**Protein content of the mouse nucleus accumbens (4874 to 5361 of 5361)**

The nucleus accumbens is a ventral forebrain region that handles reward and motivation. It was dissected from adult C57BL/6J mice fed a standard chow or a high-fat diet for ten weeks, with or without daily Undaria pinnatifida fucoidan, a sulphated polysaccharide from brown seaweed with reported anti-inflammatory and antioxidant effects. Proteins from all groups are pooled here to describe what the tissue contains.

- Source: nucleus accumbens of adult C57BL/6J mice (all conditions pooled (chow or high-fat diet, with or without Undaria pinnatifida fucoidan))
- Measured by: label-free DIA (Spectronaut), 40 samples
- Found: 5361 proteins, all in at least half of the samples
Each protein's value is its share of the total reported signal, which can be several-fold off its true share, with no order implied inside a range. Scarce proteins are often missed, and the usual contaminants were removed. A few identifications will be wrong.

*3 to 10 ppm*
gene	protein
4933434E20Rik	Protein C1orf43 homolog
Aagab	Alpha- and gamma-adaptin-binding protein p34
Abca1	Phospholipid-transporting ATPase ABCA1
Acan	Aggrecan core protein
Acot8	Acyl-coenzyme A thioesterase 8
Aifm3	Apoptosis-inducing factor 3
Akap9	A-kinase anchor protein 9
Anapc7	Anaphase-promoting complex subunit 7
Ankle2	Ankyrin repeat and LEM domain-containing protein 2
Anpep	Aminopeptidase N
Antkmt	Adenine nucleotide translocase lysine N-methyltransferase
Antxr1	Anthrax toxin receptor 1
Anxa1	Annexin A1
Aox1	Aldehyde oxidase 1
Aqr	RNA helicase aquarius
Arel1	Apoptosis-resistant E3 ubiquitin protein ligase 1
Arfgap3	ADP-ribosylation factor GTPase-activating protein 3
Arfrp1	ADP-ribosylation factor-related protein 1
Arhgef25	Rho guanine nucleotide exchange factor 25
Armcx2	Armadillo repeat-containing X-linked protein 2
Arpp21	cAMP-regulated phosphoprotein 21
Asic1	Acid-sensing ion channel 1
Atg13	Autophagy-related protein 13
Atp2c1	Calcium-transporting ATPase type 2C member 1
Bag4	BAG family molecular chaperone regulator 4
Bbs2	BBSome complex member BBS2
Bbs9	Protein PTHB1
Bdh2	Dehydrogenase/reductase SDR family member 6
Bin2	Bridging integrator 2
Bpifa2	BPI fold-containing family A member 2
Bpnt2	Golgi-resident adenosine 3',5'-bisphosphate 3'-phosphatase
C1galt1c1	C1GALT1-specific chaperone 1
Ca3	Carbonic anhydrase 3
Cabp1	Calcium-binding protein 1
Ccdc50	Coiled-coil domain-containing protein 50
Ccdc85a	Coiled-coil domain-containing protein 85A
Ccdc88a	Girdin
Ccnk	Cyclin-K
Cdan1	Codanin-1
Cdc27	Cell division cycle protein 27 homolog
Cdc42ep1	Cdc42 effector protein 1
Cdh8	Cadherin-8
Cdip1	Cell death-inducing p53-target protein 1
Cdk13	Cyclin-dependent kinase 13
Cdk5r2	Cyclin-dependent kinase 5 activator 2
Cfap300	Cilia- and flagella-associated protein 300
Champ1	Chromosome alignment-maintaining phosphoprotein 1
Chd5	Chromodomain-helicase-DNA-binding protein 5
Chgb	Secretogranin-1
Chmp1a	Charged multivesicular body protein 1a
Chrm1	Muscarinic acetylcholine receptor M1
Cnn1	Calponin-1
Cnot4	CCR4-NOT transcription complex subunit 4
Colgalt1	Procollagen galactosyltransferase 1
Coq8b	Atypical kinase COQ8B, mitochondrial
Cpne8	Copine-8
Crabp1	Cellular retinoic acid-binding protein 1
Crebbp	Histone lysine acetyltransferase CREBBP
Crhbp	Corticotropin-releasing factor-binding protein
Csf1r	Macrophage colony-stimulating factor 1 receptor
Cul9	Cullin-9
Custos	Protein CUSTOS
Cyp4f3/Cyp4f14	Cytochrome P450 4F3
Cyp7b1	Cytochrome P450 7B1
Cyth3	Cytohesin-3
D430041D05Rik	Protein D430041D05Rik
Dcaf11	DDB1- and CUL4-associated factor 11
Ddx20	Probable ATP-dependent RNA helicase DDX20
Ddx21	Nucleolar RNA helicase 2
Dhx38	DEAH (Asp-Glu-Ala-His) box polypeptide 38
Dhx57	Putative ATP-dependent RNA helicase DHX57
Dnajb14	DnaJ homolog subfamily B member 14
Dnajc10	DnaJ homolog subfamily C member 10
Dnajc17	DnaJ homolog subfamily C member 17
Dnajc27	DnaJ homolog subfamily C member 27
Dock2	Dedicator of cytokinesis protein 2
Dock5	Dedicator of cytokinesis protein 5
Dop1a	Protein DOP1A
Dph5	Diphthine methyl ester synthase
Dtnb	Dystrobrevin beta
Dusp12	Dual specificity protein phosphatase 12
Dvl1	Segment polarity protein dishevelled homolog DVL-1
Dync2h1	Cytoplasmic dynein 2 heavy chain 1
Edil3	EGF-like repeat and discoidin I-like domain-containing protein 3
Eepd1	Endonuclease/exonuclease/phosphatase family domain-containing protein 1
Efhd1	EF-hand domain-containing protein D1
Efr3a	Protein EFR3 homolog A
Elavl4	ELAV-like protein 4
Elmod2	ELMO domain-containing protein 2
Engase	Cytosolic endo-beta-N-acetylglucosaminidase
Ephb2	Ephrin type-B receptor 2
Ephb3	Ephrin type-B receptor 3
Eps8l1	Epidermal growth factor receptor kinase substrate 8-like protein 1
Extl2	Exostosin-like 2
Fam117b	Protein FAM117B
Fastkd5	FAST kinase domain-containing protein 5, mitochondrial
Fbl	rRNA 2'-O-methyltransferase fibrillarin
Fbln5	Fibulin-5
Fdx1	Adrenodoxin, mitochondrial
Fem1b	Protein fem-1 homolog B
Fer	Tyrosine-protein kinase Fer
Fgd4	FYVE, RhoGEF and PH domain-containing protein 4
Fggy	FGGY carbohydrate kinase domain-containing protein
Fndc3a	Fibronectin type-III domain-containing protein 3A
Frmd4a	FERM domain-containing protein 4A
Gabra4	Gamma-aminobutyric acid receptor subunit alpha-4
Gal3st3	Galactose-3-O-sulfotransferase 3
Gas2l1	GAS2-like protein 1
Gigyf1	GRB10-interacting GYF protein 1
Git2	ARF GTPase-activating protein GIT2
Glyctk	Glycerate kinase
Gna12	Guanine nucleotide-binding protein subunit alpha-12
Gna14	Guanine nucleotide-binding protein subunit alpha-14
Gne	Bifunctional UDP-N-acetylglucosamine 2-epimerase/N-acetylmannosamine kinase
Gnl3l	Guanine nucleotide-binding protein-like 3-like protein
Golga4	Golgin subfamily A member 4
Golgb1	Protein Golgb1
Gosr1	Golgi SNAP receptor complex member 1
Gpr37	Prosaposin receptor GPR37
Gstm2	Glutathione S-transferase Mu 2
Gtpbp3	5-taurinomethyluridine-[tRNA] synthase subunit GTPB3, mitochondrial
H2az1/H2az2	Histone H2A.Z
Hdac5	Histone deacetylase 5
Hdac8	Histone deacetylase 8
Hdgfl2	Hepatoma-derived growth factor-related protein 2
Herc2	E3 ubiquitin-protein ligase HERC2
Hexim1	Protein HEXIM1
Hook1	Protein Hook homolog 1
Ifit3	Interferon-induced protein with tetratricopeptide repeats 3
Ift27	Intraflagellar transport protein 27 homolog
Ints14	Integrator complex subunit 14
Ints4	Integrator complex subunit 4
Ints7	Integrator complex subunit 7
Ints9	Integrator complex subunit 9
Iqcb1	IQ calmodulin-binding motif-containing protein 1
Iqgap2	Ras GTPase-activating-like protein IQGAP2
Itih4	Inter alpha-trypsin inhibitor, heavy chain 4
Iws1	Protein IWS1 homolog
Kbtbd4	Kelch repeat and BTB domain-containing protein 4
Kcna5	Potassium voltage-gated channel subfamily A member 5
Kcnh2	Voltage-gated inwardly rectifying potassium channel KCNH2
Kctd6	BTB/POZ domain-containing protein KCTD6
Kgd4	Alpha-ketoglutarate dehydrogenase component 4
Khdrbs3	KH domain-containing, RNA-binding, signal transduction-associated protein 3
Kif21b	Kinesin-like protein KIF21B
Kifc2	Kinesin-like protein KIFC2
Klhl11	Kelch-like protein 11
Kndc1	Kinase non-catalytic C-lobe domain-containing protein 1
Kpna2	Importin subunit alpha-1
Kti12	Protein KTI12 homolog
L3hypdh	Trans-L-3-hydroxyproline dehydratase
Lamc1	Laminin subunit gamma-1
Ldhd	Probable D-lactate dehydrogenase, mitochondrial
Letmd1	LETM1 domain-containing protein 1
Lgi4	Leucine-rich repeat LGI family member 4
Lrch2	Leucine-rich repeat and calponin homology domain-containing protein 2
Lrrc14	Leucine-rich repeat-containing protein 14
Lrrc8b	Volume-regulated anion channel subunit LRRC8B
Lrrk2	Leucine-rich repeat serine/threonine-protein kinase 2
Lypd1	Ly6/PLAUR domain-containing protein 1
Lzts3	Leucine zipper putative tumor suppressor 3
Magee1	Melanoma-associated antigen E1
Map2k5	Dual specificity mitogen-activated protein kinase kinase 5
Map3k7	Mitogen-activated protein kinase kinase kinase 7
Map4k5	Mitogen-activated protein kinase kinase kinase kinase 5
Map9	Microtubule-associated protein 9
Mcf2l	Guanine nucleotide exchange factor DBS
Mcu	Calcium uniporter protein, mitochondrial
Mdga1	MAM domain-containing glycosylphosphatidylinositol anchor protein 1
Mdga2	MAM domain-containing glycosylphosphatidylinositol anchor protein 2
Meak7	MTOR-associated protein MEAK7
Mest	Mesoderm-specific transcript protein
Mettl3	N(6)-adenosine-methyltransferase catalytic subunit METTL3
Mfge8	Lactadherin
Mid1ip1	Mid1-interacting protein 1
Morf4l1	Mortality factor 4-like protein 1
Mrpl16	Large ribosomal subunit protein uL16m
Mrpl24	Large ribosomal subunit protein uL24m
Mrpl27	Large ribosomal subunit protein bL27m
Mrpl58	Large ribosomal subunit protein mL62
mt-Co1	Cytochrome c oxidase subunit 1
Mta3	Metastasis-associated protein MTA3
Mtmr3	Phosphatidylinositol-3,5-bisphosphate 3-phosphatase MTMR3
Mtrf1l	Peptide chain release factor 1-like, mitochondrial
Mttp	Microsomal triglyceride transfer protein large subunit
Mybbp1a	Myb-binding protein 1A
Myh11	Myosin-11
Myh14	Myosin-14
Mylk	Myosin light chain kinase, smooth muscle
Myo1b	Unconventional myosin-Ib
Nectin3	Nectin-3
Neto1	Neuropilin and tolloid-like protein 1
Nfyc	Nuclear transcription factor Y subunit gamma
Nherf2	Na(+)/H(+) exchange regulatory cofactor NHE-RF2
Nhlrc3	NHL repeat-containing protein 3
Nmbr	Neuromedin-B receptor
Nr2c2	Nuclear receptor subfamily 2 group C member 2
Nt5e	5'-nucleotidase
Nudt17	m7GpppN-mRNA hydrolase NUDT17
Nudt4	Diphosphoinositol polyphosphate phosphohydrolase 2
Nup153	Nuclear pore complex protein Nup153
Nup50	Nuclear pore complex protein Nup50
Nup85	Nuclear pore complex protein Nup85
Obp1a	Odorant-binding protein 1a
Odr4	Protein odr-4 homolog
Oprm1	Mu-type opioid receptor
Osbpl3	Oxysterol-binding protein-related protein 3
P4htm	Transmembrane prolyl 4-hydroxylase
Paf1	RNA polymerase II-associated factor 1 homolog
Pald1	Paladin
Pdcd2	Programmed cell death protein 2
Pdgfrb	Platelet-derived growth factor receptor beta
Pds5b	Sister chromatid cohesion protein PDS5 homolog B
Pex5	Peroxisomal targeting signal 1 receptor
Phlpp2	PH domain leucine-rich repeat-containing protein phosphatase 2
Phospho2	Pyridoxal phosphate phosphatase PHOSPHO2
Phyh	Phytanoyl-CoA dioxygenase, peroxisomal
Pigt	GPI-anchor transamidase component PIGT
Pipox	Peroxisomal sarcosine oxidase
Plrg1	Pleiotropic regulator 1
Plxna3	Plexin-A3
Pmch	Pro-MCH
Poglut3	Protein O-glucosyltransferase 3
Pold2	DNA polymerase delta subunit 2
Poldip3	Polymerase delta-interacting protein 3
Polr2a	DNA-directed RNA polymerase II subunit RPB1
Polr2g	DNA-directed RNA polymerase II subunit RPB7
Ppil4	Peptidyl-prolyl cis-trans isomerase-like 4
Ppm1j	Protein phosphatase 1J
Ppp1r12b	Protein phosphatase 1 regulatory subunit 12B
Ppp1r37	Protein phosphatase 1 regulatory subunit 37
Prcc	Papillary renal cell carcinoma (Translocation-associated)
Prcp	Lysosomal Pro-X carboxypeptidase
Prkra	Interferon-inducible double-stranded RNA-dependent protein kinase activator A
Prrc2b	Protein PRRC2B
Psmg4	Proteasome assembly chaperone 4
Ptbp3	Polypyrimidine tract-binding protein 3
Ptk7	Inactive tyrosine-protein kinase 7
Ptrh1	Probable peptidyl-tRNA hydrolase
Pus1	Pseudouridylate synthase 1 homolog
Pxn	Paxillin
Pym1	Partner of Y14 and mago
Qrich1	Transcriptional regulator QRICH1
Rapgefl1	Rap guanine nucleotide exchange factor-like 1
Rassf2	Ras association domain-containing protein 2
Rbm17	Splicing factor 45
Rbm4b	RNA-binding protein 4B
Rims2	Regulating synaptic membrane exocytosis protein 2
Rnf11	RING finger protein 11
Rnf40	E3 ubiquitin-protein ligase BRE1B
Rngtt	mRNA-capping enzyme
Rpap1	RNA polymerase II-associated protein 1
Rpl37a	Large ribosomal subunit protein eL43
Rpp30	Ribonuclease P protein subunit p30
Rprd2	Regulation of nuclear pre-mRNA domain-containing protein 2
Rps6ka4	Ribosomal protein S6 kinase alpha-4
Rrp1	Ribosomal RNA processing protein 1 homolog A
Rrp12	RRP12-like protein
Rtf1	RNA polymerase-associated protein RTF1 homolog
Rtn2	Reticulon-2
Rwdd2a	RWD domain-containing protein 2A
Rxrb	Retinoic acid receptor RXR-beta
Samd4b	Protein Smaug homolog 2
Sart1	U4/U6.U5 tri-snRNP-associated protein 1
Sbf2	Myotubularin-related protein 13
Sdf2	Stromal cell-derived factor 2
Sdsl	Serine dehydratase-like
Sec63	Translocation protein SEC63 homolog
Sema7a	Semaphorin-7A
Senp8	Sentrin-specific protease 8
Setd1a	Histone-lysine N-methyltransferase SETD1A
Sf3a2	Splicing factor 3A subunit 2
Sf3b5	Splicing factor 3B subunit 5
Sgpl1	Sphingosine-1-phosphate lyase 1
Sgsm3	Small G protein signaling modulator 3
Sh2d3c	SH2 domain-containing protein 3C
Sh3pxd2a	SH3 and PX domain-containing protein 2A
Shisa9	Protein shisa-9
Sin3a	Paired amphipathic helix protein Sin3a
Slc35g2	Solute carrier family 35 member G2
Slc4a7	Sodium bicarbonate cotransporter 3
Slc5a3	Sodium/myo-inositol cotransporter
Smg1	Serine/threonine-protein kinase SMG1
Snph	Syntaphilin
Snrpb2	U2 small nuclear ribonucleoprotein B''
Snw1	SNW domain-containing protein 1
Snx13	Sorting nexin-13
Sowaha	Ankyrin repeat domain-containing protein SOWAHA
Spcs3	Signal peptidase complex subunit 3
Spred3	Sprouty-related, EVH1 domain-containing protein 3
Srp19	Signal recognition particle 19 kDa protein
St8sia3	Alpha-N-acetylneuraminate alpha-2,8-sialyltransferase ST8SIA3
Stat5b	Signal transducer and activator of transcription 5B
Stk38	Serine/threonine-protein kinase 38
Stk4	Serine/threonine-protein kinase 4
Strbp	Spermatid perinuclear RNA-binding protein
Stt3b	Dolichyl-diphosphooligosaccharide--protein glycosyltransferase subunit STT3B
Stx18	Syntaxin-18
Sugp1	SURP and G-patch domain-containing protein 1
Syt10	Synaptotagmin-10
Tab3	TGF-beta-activated kinase 1 and MAP3K7-binding protein 3
Tbc1d1	TBC1 domain family member 1
Tbl1xr1	F-box-like/WD repeat-containing protein TBL1XR1
Tcof1	Treacle protein
Timm23	Mitochondrial import inner membrane translocase subunit TIM23
Tmem87a	Transmembrane protein 87A
Tnrc6b	Trinucleotide repeat-containing gene 6B protein
Tor1aip1	Torsin-1A-interacting protein 1
Trrap	Transformation/transcription domain-associated protein
Tsc22d4	TSC22 domain family protein 4
Ttc8	Tetratricopeptide repeat protein 8
Ugt8	2-hydroxyacylsphingosine 1-beta-galactosyltransferase
Uhrf1bp1	Protein Uhrf1bp1
Unc5c	Netrin receptor UNC5C
Unk	RING finger protein unkempt homolog
Utrn	Protein Utrn
Vav1	Proto-oncogene vav
Vps13d	Protein Vps13d
Vwa5b1	von Willebrand factor A domain-containing protein 5B1
Vwf	von Willebrand factor
Wipi1	WD repeat domain phosphoinositide-interacting protein 1
Wwp2	NEDD4-like E3 ubiquitin-protein ligase WWP2
Ybx1	Y-box-binding protein 1
Yipf3	Protein YIPF3
Ylpm1	YLP motif-containing protein 1
Ythdc2	3'-5' RNA helicase YTHDC2
Zc3h7b	Protein Zc3h7b
Zfr	Zinc finger RNA-binding protein
Znf330	Zinc finger protein 330
Znf598	E3 ubiquitin-protein ligase ZNF598
Znf638	Zinc finger protein 638
Zswim8	Zinc finger SWIM domain-containing protein 8

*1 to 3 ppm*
symbol	description
Abl1	Tyrosine-protein kinase ABL1
Ajm1	Apical junction component 1 homolog
Akr1b8	Aldose reductase-related protein 2
Alpl	Alkaline phosphatase, tissue-nonspecific isozyme
Anks1a	Ankyrin repeat and SAM domain-containing protein 1A
Ano10	Anoctamin-10
Atrx	Transcriptional regulator ATRX
Atxn3	Ataxin-3
Bbs5	BBSome complex member BBS5
BC017158	Protein BC017158
Birc2	Baculoviral IAP repeat-containing protein 2
Brat1	Integrator complex assembly factor BRAT1
Cacna1c	Voltage-dependent L-type calcium channel subunit alpha-1C
Cand2	Cullin-associated NEDD8-dissociated protein 2
Ccn3	CCN family member 3
Ccnh	Cyclin-H
Cdc73	Parafibromin
Cenpv	Centromere protein V
Cfap410	Cilia- and flagella-associated protein 410
Cfb	Complement factor B
Chchd3	MICOS complex subunit Mic19
Cisd3	CDGSH iron-sulfur domain-containing protein 3, mitochondrial
Ckap4	Cytoskeleton-associated protein 4
Cldn10	Claudin-10
Cntn6	Contactin-6
Cog1	Conserved oligomeric Golgi complex subunit 1
Commd1	COMM domain-containing protein 1
Cops9	COP9 signalosome complex subunit 9
Cpeb4	Cytoplasmic polyadenylation element-binding protein 4
Cpsf1	Cleavage and polyadenylation specificity factor subunit 1
Csrp2	Cysteine and glycine-rich protein 2
Cx3cr1	CX3C chemokine receptor 1
Dalrd3	DALR anticodon-binding domain-containing protein 3
Dcp1a	mRNA-decapping enzyme 1A
Ddx19b	DEAD (Asp-Glu-Ala-Asp) box polypeptide 19b
Dennd4a	Protein Dennd4a
Dido1	Death-inducer obliterator 1
Dnaaf5	Dynein axonemal assembly factor 5
Dnph1	5-hydroxymethyl-dUMP N-hydrolase
Dsp	Desmoplakin
Dvl3	Segment polarity protein dishevelled homolog DVL-3
Ecd	Protein ecdysoneless homolog
Entpd3	Ectonucleoside triphosphate diphosphohydrolase 3
Exd2	Exonuclease 3'-5' domain-containing protein 2
Exosc10	Exosome complex component 10
Fam184a	Protein Fam184a
Frmpd1	FERM and PDZ domain-containing protein 1
Gabpa	GA-binding protein alpha chain
Gm6793	EG627828 protein
Gpalpp1	GPALPP motifs-containing protein 1
Grid2	Glutamate receptor ionotropic, delta-2
Grm4	Metabotropic glutamate receptor 4
Grm8	Metabotropic glutamate receptor 8
Heatr6	HEAT repeat-containing protein 6
Hspg2	Basement membrane-specific heparan sulfate proteoglycan core protein
Igkv5-39	Protein Igkv5-39
Ints5	Integrator complex subunit 5
Kcnip1	A-type potassium channel modulatory protein KCNIP1
Kcnt1	Potassium channel subfamily T member 1
Kctd17	Protein Kctd17
Kif3c	Kinesin-like protein KIF3C
Klhdc9	Kelch domain-containing protein 9
Lage3	EKC/KEOPS complex subunit Lage3
Ldb3	LIM domain-binding protein 3
Lgals3bp	Galectin-3-binding protein
Lmbrd2	G-protein coupled receptor-associated protein LMBRD2
Lmo7	Protein Lmo7
Lmtk2	Serine/threonine-protein kinase LMTK2
Lsm14a	Protein LSM14 homolog A
Ltbp4	Latent-transforming growth factor beta-binding protein 4
Lztr1	Leucine-zipper-like transcriptional regulator 1
Lzts1	Leucine zipper putative tumor suppressor 1
Marcksl1	MARCKS-related protein
Med23	Mediator of RNA polymerase II transcription subunit 23
Megf8	Multiple epidermal growth factor-like domains protein 8
Mlip	Muscular LMNA-interacting protein
Mme	Neprilysin
Mobp	Myelin-associated oligodendrocyte basic protein
Mrpl30	Large ribosomal subunit protein uL30m
Mrps11	Small ribosomal subunit protein uS11m
Myo1c	Unconventional myosin-Ic
N4bp1	NEDD4-binding protein 1
Nacad	NAC-alpha domain-containing protein 1
Naglu	Alpha-N-acetylglucosaminidase
Ncln	BOS complex subunit NCLN
Ncoa5	Nuclear receptor coactivator 5
Ndc1	Nucleoporin NDC1
Ndufs6	NADH dehydrogenase [ubiquinone] iron-sulfur protein 6, mitochondrial
Ngfr	Tumor necrosis factor receptor superfamily member 16
Nlrx1	NLR family member X1
Ogfod2	2-oxoglutarate and iron-dependent oxygenase domain-containing protein 2
Otof	Otoferlin
P01654	Ig kappa chain V-III region PC 2880/PC 1229
P06330	Ig heavy chain V region AC38 205.12
Pbx3	Pre-B-cell leukemia transcription factor 3
Pelo	Protein pelota homolog
Pja2	E3 ubiquitin-protein ligase Praja-2
Ppp1r8	Nuclear inhibitor of protein phosphatase 1
Prelp	Prolargin
Prp4k	Serine/threonine-protein kinase PRP4 homolog
Ptp4a3	Protein tyrosine phosphatase type IVA 3
Ptprk	Receptor-type tyrosine-protein phosphatase kappa
Q8BGK9	Uncharacterized protein C3orf18 homolog
Rasd2	GTP-binding protein Rhes
Rcor1	REST corepressor 1
Rftn1	Raftlin
Rictor	Rapamycin-insensitive companion of mTOR
Riox1	Ribosomal oxygenase 1
Rpusd2	Pseudouridylate synthase RPUSD2
Sec61a2	Protein transport protein Sec61 subunit alpha isoform 2
Shc2	SHC-transforming protein 2
Slc25a42	Mitochondrial coenzyme A transporter SLC25A42
Slc25a46	Mitochondrial outer membrane protein SLC25A46
Slc33a1	Acetyl-coenzyme A transporter 1
Slc7a11	Cystine/glutamate transporter
Son	Protein SON
Spry2	Protein sprouty homolog 2
Srpk1	SRSF protein kinase 1
Ssh1	Protein phosphatase Slingshot homolog 1
Stat2	Signal transducer and activator of transcription
Stk11ip	Serine/threonine-protein kinase 11-interacting protein
Stxbp2	Syntaxin-binding protein 2
Tapt1	Transmembrane anterior posterior transformation protein 1
Tbc1d19	Protein Tbc1d19
Terf2ip	Telomeric repeat-binding factor 2-interacting protein 1
Tlk1	Serine/threonine-protein kinase tousled-like 1
Tmem245	Transmembrane protein 245
Top2b	DNA topoisomerase 2-beta
Traf6	TNF receptor-associated factor 6
Trip4	Activating signal cointegrator 1
Ugdh	UDP-glucose 6-dehydrogenase
Usp12	Ubiquitin carboxyl-terminal hydrolase 12
Usp25	Ubiquitin carboxyl-terminal hydrolase 25
Usp31	Ubiquitin carboxyl-terminal hydrolase
Vcpkmt	Protein N-lysine methyltransferase METTL21D
Wapl	Wings apart-like protein homolog
Wdr73	Integrator complex assembly factor WDR73
Wipf2	WAS/WASL-interacting protein family member 2
Xpr1	Solute carrier family 53 member 1
Znhit6	Box C/D snoRNA protein 1
Zzef1	Zinc finger ZZ-type and EF-hand domain-containing protein 1

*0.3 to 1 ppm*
gene name	description
Bclaf1	Bcl-2-associated transcription factor 1
Endou	Uridylate-specific endoribonuclease
Erc2	ERC protein 2
Fut9	4-galactosyl-N-acetylglucosaminide 3-alpha-L-fucosyltransferase 9
Gpr52	G-protein coupled receptor 52
Hivep2	Transcription factor HIVEP2
Ints2	Integrator complex subunit 2
Mroh1	Maestro heat-like repeat-containing protein family member 1
Nelfa	Negative elongation factor A
Plekha5	Protein Plekha5
Trip11	Protein Trip11
Usp34	Ubiquitin carboxyl-terminal hydrolase 34

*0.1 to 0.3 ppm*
gene	name
Cobl	Protein cordon-bleu
Egr2/Egr3	E3 SUMO-protein ligase EGR2
Szt2	KICSTOR complex protein SZT2